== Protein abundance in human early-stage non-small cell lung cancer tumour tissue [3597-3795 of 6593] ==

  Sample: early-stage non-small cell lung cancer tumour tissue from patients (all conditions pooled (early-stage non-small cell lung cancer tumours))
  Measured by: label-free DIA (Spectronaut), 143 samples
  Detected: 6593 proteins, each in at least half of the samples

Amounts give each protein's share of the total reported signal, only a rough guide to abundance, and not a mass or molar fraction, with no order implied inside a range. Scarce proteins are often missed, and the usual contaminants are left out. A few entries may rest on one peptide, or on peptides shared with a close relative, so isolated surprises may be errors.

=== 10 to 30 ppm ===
AAMDC (Mth938 domain-containing protein); ABCB7 (Iron-sulfur clusters transporter ABCB7, mitochondrial); ABCC1 (Multidrug resistance-associated protein 1); ABCF3 (ATP-binding cassette sub-family F member 3); ABR (Active breakpoint cluster region-related protein); ADH7 (All-trans-retinol dehydrogenase [NAD(+)] ADH7); ADPRH (ADP-ribosylhydrolase ARH1); AHCYL2 (Adenosylhomocysteinase 3); AKAP1 (A-kinase anchor protein 1, mitochondrial); APOBEC3G (DNA dC->dU-editing enzyme APOBEC-3G); ARHGAP5 (Rho GTPase-activating protein 5); ARHGEF11 (Rho guanine nucleotide exchange factor 11); ARHGEF5 (Rho guanine nucleotide exchange factor 5); ARID1A (AT-rich interactive domain-containing protein 1A); ARMC10 (Armadillo repeat-containing protein 10); ASCC2 (Activating signal cointegrator 1 complex subunit 2); ASCC3 (Activating signal cointegrator 1 complex subunit 3); ATG5 (Autophagy protein 5); ATP2C1 (Calcium-transporting ATPase type 2C member 1); ATRN (Attractin); B3GNT6 (Acetylgalactosaminyl-O-glycosyl-glycoprotein beta-1,3-N-acetylglucosaminyltransferase); BAG3 (BAG family molecular chaperone regulator 3); BOP1 (Ribosome biogenesis protein BOP1); BRCC3 (Lys-63-specific deubiquitinase BRCC36); CARD10 (Caspase recruitment domain-containing protein 10); CASP7 (Caspase-7); CBLL1 (E3 ubiquitin-protein ligase Hakai); CC2D1A (Coiled-coil and C2 domain-containing protein 1A).
CCDC134 (Coiled-coil domain-containing protein 134); CCNDBP1 (Cyclin-D1-binding protein 1); CD19 (B-lymphocyte antigen CD19); CD3E (T-cell surface glycoprotein CD3 epsilon chain); CD48 (CD48 antigen); CDC16 (Cell division cycle protein 16 homolog); CDK2 (Cyclin-dependent kinase 2); CDK4 (Cyclin-dependent kinase 4); CDYL (Chromodomain Y-like protein); CEACAM8 (Cell adhesion molecule CEACAM8); CELF2 (CUGBP Elav-like family member 2); CERT1 (Ceramide transfer protein); CHAF1B (Chromatin assembly factor 1 subunit B); CHCHD2 (Coiled-coil-helix-coiled-coil-helix domain-containing protein 2); CHMP6 (Charged multivesicular body protein 6); CNPY2 (Protein canopy homolog 2); COG4 (Conserved oligomeric Golgi complex subunit 4); COG7 (Conserved oligomeric Golgi complex subunit 7); COL6A6 (Collagen alpha-6(VI) chain); COQ8B (Atypical kinase COQ8B, mitochondrial); CUTC (Copper homeostasis protein cutC homolog); DBI (Acyl-CoA-binding protein); DDX39A (ATP-dependent RNA helicase DDX39A); DDX3Y (ATP-dependent RNA helicase DDX3Y); DDX50 (ATP-dependent RNA helicase DDX50); DHTKD1 (2-oxoadipate dehydrogenase complex component E1); DHX36 (ATP-dependent DNA/RNA helicase DHX36); DHX37 (Probable ATP-dependent RNA helicase DHX37).
DNAJC17 (DnaJ homolog subfamily C member 17); DNAJC2 (DnaJ homolog subfamily C member 2); DNAJC5 (DnaJ homolog subfamily C member 5); DOP1B (Protein DOP1B); DVL2 (Segment polarity protein dishevelled homolog DVL-2); EBP (3-beta-hydroxysteroid-Delta(8),Delta(7)-isomerase); EIF2B4 (Translation initiation factor eIF2B subunit delta); ELANE (Neutrophil elastase); ENTPD5 (Nucleoside diphosphate phosphatase ENTPD5); ERC1 (ELKS/Rab6-interacting/CAST family member 1); FABP4 (Fatty acid-binding protein, adipocyte); FCHSD2 (F-BAR and double SH3 domains protein 2); FGL2 (Fibroleukin); FSD1 (Fibronectin type III and SPRY domain-containing protein 1); FUT8 (Alpha-(1,6)-fucosyltransferase); GATM (Glycine amidinotransferase, mitochondrial); GBP4 (Guanylate-binding protein 4); GIMAP7 (GTPase IMAP family member 7); GNAI1 (Guanine nucleotide-binding protein G(i) subunit alpha-1); GOLGA5 (Golgin subfamily A member 5); GPAA1 (GPI-anchor transamidase component GPAA1); GPATCH4 (G-patch domain containing 4); GSDMC (Gasdermin-C); GTF3C4 (General transcription factor 3C polypeptide 4); HECTD1 (E3 ubiquitin-protein ligase HECTD1); HEXIM1 (Protein HEXIM1); HLA-G (HLA class I histocompatibility antigen, alpha chain G); HMMR (Hyaluronan mediated motility receptor).
HSDL1 (Inactive hydroxysteroid dehydrogenase-like protein 1); IBA57 (Iron-sulfur cluster assembly factor IBA57, mitochondrial); IDUA (Alpha-L-iduronidase); IGHV2-70/IGHV2-70D (Immunoglobulin heavy variable 2-70); IGKV3D-7 (Immunoglobulin kappa variable 3D-7); IKBKG (NF-kappa-B essential modulator); ITIH3 (Inter-alpha-trypsin inhibitor heavy chain H3); KIF2A (Kinesin-like protein KIF2A); KIF4A (Chromosome-associated kinesin KIF4A); KRR1 (KRR1 small subunit processome component homolog); LDAH (Lipid droplet-associated hydrolase); LLGL2 (LLGL scribble cell polarity complex component 2); LRATD2 (Protein LRATD2); MAIP1 (m-AAA protease-interacting protein 1, mitochondrial); MAP2K6 (Dual specificity mitogen-activated protein kinase kinase 6); MAPRE2 (Microtubule-associated protein RP/EB family member 2); MDC1 (Mediator of DNA damage checkpoint protein 1); METTL21A (Protein N-lysine methyltransferase METTL21A); MGST1 (Microsomal glutathione S-transferase 1); MRPS16 (Small ribosomal subunit protein bS16m); MRPS26 (Small ribosomal subunit protein mS26); MTPAP (Poly(A) RNA polymerase, mitochondrial); MX2 (Interferon-induced GTP-binding protein Mx2); MYD88 (Myeloid differentiation primary response protein MyD88); NCAPG (Condensin complex subunit 3); NDC1 (Nucleoporin NDC1); NDUFA4L2 (NADH dehydrogenase [ubiquinone] 1 alpha subcomplex subunit 4-like 2); NDUFA5 (NADH dehydrogenase [ubiquinone] 1 alpha subcomplex subunit 5).
NELFA (Negative elongation factor A); NFIC (Nuclear factor 1 C-type); NGLY1 (Peptide-N(4)-(N-acetyl-beta-glucosaminyl)asparagine amidase); NHSL3 (NHS-like protein 3); NMD3 (60S ribosomal export protein NMD3); NPEPL1 (Probable aminopeptidase NPEPL1); NTMT1 (N-terminal Xaa-Pro-Lys N-methyltransferase 1); NUP62 (Nuclear pore glycoprotein p62); OAS1 (2'-5'-oligoadenylate synthase 1); OSBPL8 (Oxysterol-binding protein-related protein 8); PANK4 (4'-phosphopantetheine phosphatase); PARN (Poly(A)-specific ribonuclease PARN); PARP10 (Protein mono-ADP-ribosyltransferase PARP10); PCSK2 (Neuroendocrine convertase 2); PDE12 (2',5'-phosphodiesterase 12); PDXP (Chronophin); PGLYRP1 (Peptidoglycan recognition protein 1); PHKB (Phosphorylase b kinase regulatory subunit beta); PITPNA (Phosphatidylinositol transfer protein alpha isoform); PKP2 (Plakophilin-2); PLCG2 (1-phosphatidylinositol 4,5-bisphosphate phosphodiesterase gamma-2); PNKP (Bifunctional polynucleotide phosphatase/kinase); PODN (Podocan); PPP1R21 (Protein phosphatase 1 regulatory subunit 21); PPP1R8 (Nuclear inhibitor of protein phosphatase 1); PPP2R2A (Serine/threonine-protein phosphatase 2A 55 kDa regulatory subunit B alpha isoform); PPP4R3A (Serine/threonine-protein phosphatase 4 regulatory subunit 3A); PRKAR2A (cAMP-dependent protein kinase type II-alpha regulatory subunit).
PRPF40A (Pre-mRNA-processing factor 40 homolog A); PRPSAP1 (Phosphoribosyl pyrophosphate synthase-associated protein 1); PRPSAP2 (Phosphoribosyl pyrophosphate synthase-associated protein 2); PTPRA (Receptor-type tyrosine-protein phosphatase alpha); PTRHD1 (Putative peptidyl-tRNA hydrolase PTRHD1); PTS (6-pyruvoyl tetrahydrobiopterin synthase); PUDP (Pseudouridine-5'-phosphatase); PXN (Paxillin); QSOX2 (Sulfhydryl oxidase 2); RAB19 (Ras-related protein Rab-19); RAB31 (Ras-related protein Rab-31); RABL2A/RABL2B (Rab-like protein 2A); RABL6 (Rab-like protein 6); RFTN1 (Raftlin); ROCK1 (Rho-associated protein kinase 1); RPRD1A (Regulation of nuclear pre-mRNA domain-containing protein 1A); RRP1B (Ribosomal RNA processing protein 1 homolog B); RTN4IP1 (NAD(P)H oxidoreductase RTN4IP1, mitochondrial); SCN7A (Sodium channel protein type 7 subunit alpha); SELENOP (Selenoprotein P); SF3B4 (Splicing factor 3B subunit 4); SH3BGRL2 (SH3 domain-binding glutamic acid-rich-like protein 2); SIRT5 (NAD-dependent protein deacylase sirtuin-5, mitochondrial); SLC12A2 (Solute carrier family 12 member 2); SMIM1 (Small integral membrane protein 1); SMPDL3B (Acid sphingomyelinase-like phosphodiesterase 3b); SNTB1 (Beta-1-syntrophin); SOAT1 (Sterol O-acyltransferase 1).
SRPK2 (SRSF protein kinase 2); STX12 (Syntaxin-12); STX17 (Syntaxin-17); STXBP1 (Syntaxin-binding protein 1); SUPT4H1 (Transcription elongation factor SPT4); SYMPK (Symplekin); SYNGR1 (Synaptogyrin-1); TAPBPL (Tapasin-related protein); TBK1 (Serine/threonine-protein kinase TBK1); TERF2 (Telomeric repeat-binding factor 2); TFF2 (Trefoil factor 2); THOC3 (THO complex subunit 3); TMED2 (Transmembrane emp24 domain-containing protein 2); TMEM126A (Transmembrane protein 126A); TMEM132A (Transmembrane protein 132A); TNFSF13 (Tumor necrosis factor ligand superfamily member 13); TRAF3IP3 (TRAF3-interacting JNK-activating modulator); TRMT112 (Multifunctional methyltransferase subunit TRM112-like protein); TSPAN14 (Tetraspanin-14); TSR1 (Pre-rRNA-processing protein TSR1 homolog); TSR2 (Pre-rRNA-processing protein TSR2 homolog); UBE2D2 (Ubiquitin-conjugating enzyme E2 D2); UBFD1 (Ubiquitin domain-containing protein UBFD1); UBXN7 (UBX domain-containing protein 7); USP15 (Ubiquitin carboxyl-terminal hydrolase 15); VAV2 (Guanine nucleotide exchange factor VAV2); VPS36 (Vacuolar protein-sorting-associated protein 36); YIF1B (Protein YIF1B).
YLPM1 (YLP motif-containing protein 1); YME1L1 (ATP-dependent zinc metalloprotease YME1L1); ZFAND1 (AN1-type zinc finger protein 1).